**At2g16860 – GCIP-interacting family protein in Arabidopsis thaliana**

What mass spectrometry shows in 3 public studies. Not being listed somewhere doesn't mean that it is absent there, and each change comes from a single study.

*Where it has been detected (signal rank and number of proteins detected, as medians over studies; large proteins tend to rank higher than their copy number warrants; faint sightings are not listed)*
whole plant [#2300 of 10000 (1 study)]
seedling [#3400 of 5400 (2 studies, 3000 to 3800)]

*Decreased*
72 h white light vs 0 h (etiolated) [whole seedlings of Arabidopsis thaliana Col-0 grown 3 days in the dark]: 2.1-fold (n=3)